**Homo sapiens AP5B1 AP-5 complex subunit beta-1**

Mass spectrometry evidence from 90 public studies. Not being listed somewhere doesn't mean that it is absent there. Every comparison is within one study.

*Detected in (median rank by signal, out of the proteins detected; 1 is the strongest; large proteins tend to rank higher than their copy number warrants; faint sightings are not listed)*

  DU145 cells [rank 1800 of 6000 (1 study)]
  HMy2.C1R cells [rank 2200 of 7700 (1 study)]
  iPSC-derived neural stem cells (Homo sapiens with Dengue virus) [rank 1000 of 1500 (1 study)]
  iPSC-derived macrophages [rank 2600 of 9100 (1 study)]
  jejunal enteroids [rank 2200 of 6700 (1 study)]
  jejunal enterocytes [rank 2300 of 6200 (1 study)]
  jejunal mucosa [rank 2700 of 6400 (1 study)]
  brain microvascular endothelial cells [rank 2500 of 4000 (1 study)]
  LNCaP cells [rank 3700 of 7400 (2 studies, 1900 to 5500)]
  MIA PaCa-2 cells [rank 3200 of 5200 (1 study)]
  microglia [rank 3700 of 7200 (1 study)]
  organotypic epidermis [rank 3800 of 6700 (1 study)]
  K562 cells [rank 4200 of 8100 (2 studies, 2700 to 5700)]
  monocyte-derived macrophages [rank 3600 of 5800 (3 studies, 3100 to 3900)]
  pancreatic tumor [rank 4200 of 7600 (1 study)]
  PANC-1 cells [rank 4500 of 8400 (1 study)]
  TEX cells [rank 4100 of 6800 (1 study)]
  hTERT RPE-1 cells [rank 4300 of 7100 (1 study)]
  MelJuSo cells [rank 4200 of 6700 (1 study)]
  LS1034 cells [rank 4600 of 7900 (1 study)]
  retinal pigment epithelium [rank 4400 of 7100 (1 study)]
  HAP1 cells [rank 5000 of 9000 (2 studies, 4400 to 5700)]
  lentoid bodies [rank 5000 of 8700 (1 study)]
  HEK293T cells [rank 4900 of 8500 (3 studies, 4300 to 6600)]
  D283 Med cells [rank 5200 of 9600 (1 study)]
  JJN-3 cells [rank 4900 of 8400 (1 study)]
  PC-3 cells [rank 5200 of 9000 (1 study)]
  NCI-H1568 cells [rank 4700 of 7200 (1 study)]
  NCI-H929 cells [rank 5200 of 8500 (1 study)]
  U2OS cells [rank 5100 of 8000 (2 studies, 5000 to 5100)]
  HCT116 cells [rank 5200 of 8400 (2 studies, 4100 to 6300)]
  RKO cells [rank 4900 of 7300 (1 study)]
  SK-MEL-28 cells [rank 6000 of 11000 (1 study)]
  iPSC-derived dopaminergic neurons [rank 5400 of 8800 (1 study)]
  skin organoid epidermis [rank 4900 of 7100 (1 study)]
  ovarian tumor [rank 5600 of 8900 (1 study)]
  valve interstitial cells [rank 5100 of 7600 (1 study)]
  RC-K8 cells [rank 5200 of 7800 (1 study)]
  induced pluripotent stem cells [rank 5400 of 8000 (4 studies, 5100 to 6200)]
  Jurkat cells [rank 5500 of 8100 (2 studies, 5200 to 5800)]
  kidney tubular epithelial cells [rank 5900 of 9200 (1 study)]
  LS180 cells [rank 6500 of 11000 (1 study)]
  cultured cancer cells [rank 5700 of 8300 (1 study)]
  lymphoma cell lines [rank 6000 of 9100 (1 study)]
  HEK293 cells [rank 6200 of 9800 (2 studies, 5800 to 6600)]
  lung [rank 6200 of 9800 (2 studies, 5400 to 7100)]
  iPSC-derived cardiomyocytes [rank 6700 of 11000 (1 study)]
  kidney endothelial cells [rank 5900 of 8500 (1 study)]
  lung endothelial cells [rank 6000 of 8500 (1 study)]
  1321N1 cells [rank 6800 of 11000 (1 study)]
  Huh7 cells [rank 7300 of 11000 (1 study)]

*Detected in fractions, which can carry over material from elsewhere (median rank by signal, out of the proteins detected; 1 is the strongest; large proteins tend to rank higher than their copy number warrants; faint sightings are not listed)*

  RT4 cells, amyloid fraction [rank 380 of 1300 (1 study)]

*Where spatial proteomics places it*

  cytosol [NCI-H1568 cells, NCI-H2009 cells, NCI-H727 cells]
  cytosol, including cytoskeleton [NCI-H322 cells, U251 cells]

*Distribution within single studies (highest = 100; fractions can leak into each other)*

  NALM-16 cells 100, CCRF-SB cells 85, TALL-104 cells 78, COG-LL-356h cells 77, down to NALL-1 cells 43

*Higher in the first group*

  day 60 vs day 5 of maturation, cTnC D65A mutant — human iPSC-derived cardiomyocytes — 4.8-fold (n=3)
  day 17 of differentiation vs day 0 — human induced pluripotent stem cells differentiated into keratinocytes in culture — 1.7-fold (n=5)
  day 21 of differentiation vs day 0 iPSCs — human Ff-I01 iPSCs differentiated into hepatocyte-like cells in 2D culture — 1.4-fold (n=3)
  MYLIP knockdown vs non-targeting control — lysosomes isolated by Lyso-IP from human K562 CRISPRi cells (total lysosomal extract) — 1.6-fold (n=3)
  day 15 of differentiation vs day 0, wild type — human LUHMES cells differentiated towards neurons in culture — 2.7-fold (n=3)
  IFN-γ (24 h) vs no IFN-γ, both with negative control siRNA — human NCI-H1944 lung adenocarcinoma cells — 1.5-fold (n=3)
  PC3 prostate cancer cells vs benign RWPE-1 cells, both in MEM — human PC3 prostate cancer cells vs human RWPE-1 benign prostate epithelial cells — 1.9-fold (n=3)
  day 18 vs day 0 of neuronal induction, 2D culture — human ReNcell neural stem cells differentiated into neurons — 1.5-fold (n=2)
  day 18 vs day 0 of neuronal induction, 3D culture — human ReNcell neural stem cells differentiated into neurons — 1.6-fold (n=2)
  palbociclib alone (enlarged) vs palbociclib plus Torin1 for 6 days — human RPE1 cells arrested in G1 with palbociclib — 1.8-fold (n=3)
  differentiation for 10 days vs undifferentiated, wild type — human SH-SY5Y neuroblastoma cells — 1.6-fold (n=3)
  40 nM bis-HTE-dd-cGAMP for 18 h vs untreated — human THP-1 monocytic cells — 1.9-fold (n=4)
  temozolomide for 6 days vs untreated — human U251 glioblastoma cells under continuous temozolomide treatment — 1.6-fold (n=5)
  TA shRNA knockdown vs no knockdown, both with doxycycline for 9 days — human WaGa Merkel cell carcinoma cells — 1.7-fold (n=3)

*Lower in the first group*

  gemcitabine (20 nM, 24 h) vs untreated — human A375 melanoma cells — 1.7-fold (n=3)
  CR-1-31-B (10 nM, 36 h) vs DMSO — human A375 melanoma cells — 1.7-fold (n=4)
  covalent PIN1 inhibitor CL71 vs DMSO — cultured human cells — 1.3-fold (n=2)
  5 µM FRB44 vs untreated — patient-derived GNS166 glioma stem cells cultured as adherent neural stem cell cultures — 1.6-fold (n=4)
  5 µM FRB56 vs untreated — patient-derived GNS166 glioma stem cells cultured as adherent neural stem cell cultures — 1.5-fold (n=4)
  hypoxia (1% O2, 1 week) vs normoxia (21% O2) — human HEK293 wild-type cells — 1.9-fold (n=3)
  chronic heat stress 39 °C for 1 day vs 37 °C, Hsp90α knockout — human HEK293T cells — 2.1-fold (n=3)
  chronic heat stress 39 °C for 4 days vs 37 °C, Hsp90α knockout — human HEK293T cells — 2-fold (n=3)
  chronic heat stress 39 °C for 1 day vs 37 °C, Hsp90β knockout — human HEK293T cells — 1.7-fold (n=3)
  chronic heat stress 39 °C for 4 days vs 37 °C, Hsp90β knockout — human HEK293T cells — 1.7-fold (n=3)
  TIMMDC1 knockout vs wild type — human HEK293T cells — 1.9-fold (n=3)
  LYSET knockout vs wild type — lysosomes purified from human HEK293T cells — 2.4-fold (n=3)
  PHD2 and GSTP1 double knockout vs control — human HT29 colorectal cancer cells — 2-fold (n=3)
  DMAG-17 (3 days) vs untreated — proliferative early-passage human IMR90 lung fibroblasts — 2.4-fold (n=3)
  day 4 vs day 0 of neuronal differentiation — H9 human embryonic stem cells differentiating into induced neurons by NGN2 induction — 1.5-fold (n=2)
  day 6 vs day 0 of neuronal differentiation — H9 human embryonic stem cells differentiating into induced neurons by NGN2 induction — 1.7-fold (n=2)
  day 8 vs day 0 of neuronal differentiation — H9 human embryonic stem cells differentiating into induced neurons by NGN2 induction — 1.5-fold (n=2)
  day 10 vs day 0 of neuronal differentiation — H9 human embryonic stem cells differentiating into induced neurons by NGN2 induction — 1.7-fold (n=2)
  day 12 vs day 0 of neuronal differentiation — H9 human embryonic stem cells differentiating into induced neurons by NGN2 induction — 1.7-fold (n=2)
  iPSC 201B7 vs parental dermal fibroblasts — human induced pluripotent stem cells 201B7 vs human dermal fibroblasts HDF1388 in culture — 1.7-fold (n=3)
  day 7 of neuronal differentiation vs undifferentiated iPSCs — human KOLF2.1J iPSCs differentiated into neurons in culture — 1.6-fold (n=5)
  day 10 of neuronal differentiation vs undifferentiated iPSCs — human KOLF2.1J iPSCs differentiated into neurons in culture — 2.2-fold (n=5)
  day 14 of neuronal differentiation vs undifferentiated iPSCs — human KOLF2.1J iPSCs differentiated into neurons in culture — 1.8-fold (n=5)
  day 21 of neuronal differentiation vs undifferentiated iPSCs — human KOLF2.1J iPSCs differentiated into neurons in culture — 1.9-fold (n=5)
  day 4 of differentiation vs day 0 iPSCs — human Ff-I01 iPSCs differentiated into hepatocyte-like cells in 2D culture — 1.6-fold (n=2)
  day 7 of differentiation vs day 0 iPSCs — human Ff-I01 iPSCs differentiated into hepatocyte-like cells in 2D culture — 1.5-fold (n=3)
  chronic BRAF-inhibitor resistant vs parental, both DMSO-treated — human K029A melanoma cells — 1.7-fold (n=3)
  CDS2 knockout vs control sgRNA — human K562 leukemia cells — 1.9-fold (n=4)
  LNCaP prostate cancer cells vs benign RWPE-1 cells, both in MEM — human LNCaP prostate cancer cells vs human RWPE-1 benign prostate epithelial cells — 1.9-fold (n=3)
  compound T (48 h) vs DMSO — human LNCaP cells — 1.8-fold (n=3)
  EZH2 inhibitor vs DMSO — human OCI-Ly18 diffuse large B cell lymphoma cells — 2-fold (n=4)
  5 uM brequinar (7 days) vs DMSO — human PaTu-8902 pancreatic cancer cells — 1.3-fold (n=3)
  5 uM brequinar (24 h) vs DMSO — human PaTu-8988T pancreatic cancer cells — 1.5-fold (n=3)
  compound T (48 h) vs DMSO — human PC3 cells — 1.8-fold (n=3)
  DOT1L inhibitor plus EZH2 inhibitor vs DMSO — human SU-DHL-6 diffuse large B cell lymphoma cells — 1.7-fold (n=4)
  MVA infection (12 h) vs mock-infected (12 h) — PMA-differentiated human THP-1 macrophages — 1.3-fold (n=2)
  MVA infection with cytosine arabinoside (12 h) vs mock-infected (12 h) — PMA-differentiated human THP-1 macrophages — 1.3-fold (n=2)
  Bardoxolone vs DMSO — human U2OS cells — 1.5-fold (n=4)

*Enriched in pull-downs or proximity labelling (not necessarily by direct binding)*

  TurboID-TRIM52 pull-down vs TurboID-EGFP pull-down, both with epoxomicin — streptavidin pull-downs of biotinylated proteins from human RKO cells expressing TurboID-TRIM52 vs streptavidin pull-downs of biotinylated proteins from human RKO cells expressing TurboID-EGFP — 2.6-fold (n=3)

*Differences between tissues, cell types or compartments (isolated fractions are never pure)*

  late vs early endosomes, infected without amphotericin B — Homo sapiens A549 cells — 4.5-fold higher (n=3)
  nucleus vs cytosol, resting cells — Homo sapiens CD4+ T cells — 5.3-fold lower (n=3)
  membrane/organelle fraction vs cytosol, resting cells — Homo sapiens CD4+ T cells — 2.5-fold lower (n=3)